Title: oxidoreductase (SP_1471), Streptococcus pneumoniae

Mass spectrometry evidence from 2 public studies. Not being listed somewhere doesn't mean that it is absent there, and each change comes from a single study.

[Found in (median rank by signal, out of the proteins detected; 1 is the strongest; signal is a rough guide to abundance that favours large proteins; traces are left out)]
- cultured cells: no. 590 of 1100 (2 studies, 530 to 660)

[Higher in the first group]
- in vivo-mimicking metal medium (IVM-CDM) vs standard CDM [Streptococcus pneumoniae strain BHN100 cultured to exponential phase]: 3× (n=3)
- in vivo-mimicking metal medium (IVM-CDM) vs standard CDM [Streptococcus pneumoniae strain BHN418 cultured to exponential phase]: 2.8× (n=3)